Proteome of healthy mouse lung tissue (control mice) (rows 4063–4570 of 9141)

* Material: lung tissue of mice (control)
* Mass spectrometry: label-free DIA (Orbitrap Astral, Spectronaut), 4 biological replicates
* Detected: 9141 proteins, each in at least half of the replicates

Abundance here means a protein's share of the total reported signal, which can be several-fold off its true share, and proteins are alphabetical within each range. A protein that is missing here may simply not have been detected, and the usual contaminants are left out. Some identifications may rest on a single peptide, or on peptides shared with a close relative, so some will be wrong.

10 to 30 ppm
* Aass
* Abca5
* Abca9
* Abcd4
* Abi3
* Acbd5
* Acss3
* Acy3
* Adam17
* Adam19
* Adcy4
* Adgb
* Ado
* Adrb2
* Afg1l
* Agtrap
* Ahr
* Aifm2
* Ak4
* Akt2
* Alg3
* Alkbh5
* Anapc4
* Ankmy2
* Aox1
* Ap3s1
* Apbb1
* Arglu1
* Arhgap24
* Arhgap25
* Arhgap6
* Arhgef16
* Arih1
* Arpp19
* Ash2l
* Ate1
* Atp11c
* Atp6v1c2
* Atp7a
* Atp9a
* Babam1
* Bckdhb
* Bcl2l13
* Bcl7b
* Bcs1l
* Bicd2
* Bid
* Bloc1s1
* Bmi1
* Bmper
* Bnip1
* Brd1
* Bri3bp
* Cadps2
* Calhm2
* Card19
* Carm1
* Ccdc134
* Ccdc187
* Ccdc25
* Ccdc6
* Ccdc9
* Cd48
* Cd55
* Cdk11b
* Cdk17
* Cdk4
* Cdkn2c
* Celf1
* Celf2
* Cep162
* Cep170
* Cfdp1
* Chd8
* Chkb
* Chmp1b1
* Cisd3
* Clec1a
* Cmklr1
* Cnnm3
* Cnot2
* Cnot3
* Cobl
* Cog5
* Commd4
* Coq8a
* Cox17
* Cpsf2
* Cpt1b
* Crnkl1
* Csf1r
* Ctdspl2
* Ctnna2
* Ctr9
* Ctsf
* Ctsg
* Cyb561a3
* Dapk2
* Dcaf1
* Dcakd
* Dcp1b
* Ddx50
* Dennd10
* Dhodh
* Dmac2l
* Dnajb2
* Dnttip1
* Dock10
* Dolpp1
* Dph6
* Dst
* Dyrk1a
* Ears2
* Eif2b2
* Eipr1
* Emc6
* Eml3
* Engase
* Entpd5
* Erg
* Eri3
* Erlec1
* Exoc3l4
* Exoc5
* Exoc6
* Exosc10
* F13b
* Faim
* Fam107b
* Fam120c
* Fam151b
* Fam20b
* Fam234a
* Fam98a
* Farp2
* Fbxo2
* Fbxo7
* Ferry3
* Fitm2
* Fkbp5
* Flad1
* Fmod
* Fmr1
* Foxk1
* Frmpd1
* Fut11
* Fxn
* Fyn
* Gab1
* Gas8
* Gatad2b
* Gbp4
* Gcat
* Gdap2
* Gdpgp1
* Get1
* Gfod1
* Ggcx
* Ggps1
* Gipc1
* Gja1
* Glmp
* Gngt2
* Gorasp1
* Gpaa1
* Gps2
* Gpsm1
* Gpt2
* Grap
* Gripap1
* Grk5
* Gstm4
* Gtf2a1
* Gtf3c1
* Gtf3c4
* Gxylt1
* H2-DMa
* H2-Q7
* Hars2
* Hcfc2
* Hectd1
* Heg1
* Hfe
* Hgsnat
* Hhatl
* Hint3
* Hk3
* Hmgcs2
* Hmox1
* Hspa14
* Htatsf1
* Hypk
* Icmt
* Icoslg
* Ift172
* Igf2bp2
* Igfals
* Ikbip
* Ikbkg
* Il10rb
* Inpp4a
* Insr
* Ints5
* Iqcd
* Isca1
* Isca2
* Itgax
* Itm2c
* Iyd
* Jam2
* Jhy
* Jpt2
* Kat7
* Kazn
* Kctd10
* Kdm3b
* Kifc3
* L3hypdh
* Lamp3
* Lamtor4
* Larp4
* Larp7
* Lcat
* Lemd3
* Lgals8
* Llgl1
* Lrch3
* Lrrc20
* Lsm1
* Lsm14a
* Magi1
* Map1lc3a
* Map3k5
* Map4k4
* Mat1a
* Mbd2
* Mcf2l
* Mcfd2
* Mcm2
* Mcm3
* Mcm7
* Mcrip1
* Mcur1
* Mfn1
* Mgat2
* Mgp
* Micu2
* Mif4gd
* Mlf1
* Mob1a
* Mocs3
* Morc3
* Mpc1
* Mpp7
* Mrpl14
* Mrpl17
* Mrpl22
* Mrpl49
* Mrps12
* Mrps21
* Mrps22
* mt-Nd2
* Mta1
* Mtatp6
* Mtmr1
* Mtmr10
* Mvd
* Myd88
* Myh7
* Myo1g
* Myo9a
* Myo9b
* Naa10
* Naa30
* Nat10
* Nbl1
* Nckipsd
* Ncoa5
* Ndufaf4
* Ndufv3
* Nenf
* Nf1
* Nfatc1
* Nfic
* Nhlrc3
* Nkx2-1
* Nlrp6
* Nme7
* Noc3l
* Nol9
* Nop2
* Npl
* Nrbp1
* Nsa2
* Nt5c3b
* Nubp2
* Nudt16l1
* Nup50
* Odf2
* Oma1
* Os9
* Osbpl5
* Ostc
* Otud4
* P01665 (Ig kappa chain V-III region PC 7043)
* P01878 (Ig alpha chain C region)
* P18525 (Ig heavy chain V region 5-84)
* P2rx7
* P3h1
* Pals2
* Parn
* Parp12
* Parp14
* Paxbp1
* Pbx1
* Pbxip1
* Pcbp3
* Pcm1
* Pcolce2
* Pctp
* Pcyt2
* Pdcl
* Pdk2
* Pdlim4
* Pdzd8
* Pex5
* Pgghg
* Pi4k2b
* Pik3ap1
* Pik3cb
* Pik3r1
* Pin4
* Pip4p1
* Pip5k1a
* Pip5k1c
* Pitpnm1
* Pitpnm2
* Pkd1
* Pld1
* Pld2
* Plgrkt
* Plod2
* Plxnb1
* Pold1
* Polr1c
* Pomp
* Ppfibp2
* Ppip5k2
* Praf2
* Prcp
* Prorsd1
* Prpf3
* Prpf38a
* Prph
* Ptdss2
* Ptpn14
* Q5EBG8 (Uncharacterized protein C1orf50 homolog)
* Rab25
* Rabep1
* Ralgapa1
* Rassf2
* Rbbp5
* Rbm10
* Rbms3
* Rel
* Reps1
* Rhot2
* Riox1
* Ripk1
* Rnf114
* Rnf20
* Rnf214
* Rnf7
* Rpe
* Rpl22l1
* Rpp30
* Rptor
* Samd9l
* Sap30bp
* Scamp2
* Scamp4
* Scfd2
* Scgb3a2
* Sdf2
* Sec24a
* Sel1l
* Selenom
* Sf3b4
* Sf3b5
* Sgcb
* Sgce
* Sgcg
* Sh2b1
* Sh3pxd2a
* Sidt2
* Sirt5
* Slc23a2
* Slc25a23
* Slc27a1
* Slc27a6
* Slc30a1
* Slc35b1
* Slc35b4
* Slc44a3
* Slc6a2
* Slc6a6
* Slc7a5
* Slco3a1
* Slit3
* Smim1
* Smpd4
* Sncg
* Snx14
* Snx17
* Snx30
* Sorbs2
* Sorl1
* Sphk2
* Spp2
* Sppl2a
* Spryd4
* Stag1
* Stam2
* Stard5
* Stk39
* Stn1
* Stx18
* Supt5h
* Susd2
* Svep1
* Syk
* Syngr1
* Sytl2
* Syvn1
* Szt2
* Taco1
* Taf1
* Taf9b
* Taok2
* Tbc1d1
* Tbc1d13
* Tbc1d22a
* Tbc1d2b
* Tbc1d5
* Tbl1xr1
* Tbx2
* Tbxas1
* Tex10
* Thoc7
* Tlcd1
* Tlr13
* Tmem131
* Tmem164
* Tmem165
* Tmem245
* Tmem38b
* Tmem41a
* Tmem63b
* Tmf1
* Tomm7
* Tradd
* Trim12a
* Trmt2a
* Tsen34
* Tsga10
* Tspan15
* Tsr1
* Tuba8
* Tubb2b
* Tubb3
* Tusc3
* Uap1
* Ube2g2
* Ube2j1
* Ubl4a
* Ubp1
* Ubxn7
* Uevld
* Umps
* Unc13d
* Uox
* Uqcc1
* Vangl1
* Virma
* Vps33b
* Vps41
* Vps8
* Vsir
* Vti1a
* Was
* Wbp2
* Wdr5
* Wdr7
* Wwtr1
* Xrra1
* Xxylt1
* Yipf4
* Zbtb20
* Zbtb8os
* Zc3h13
* Zcchc8
* Zdhhc20
* Zer1
* Zmym5
* Znf22
* Znf638
* Znfx1
* Zzef1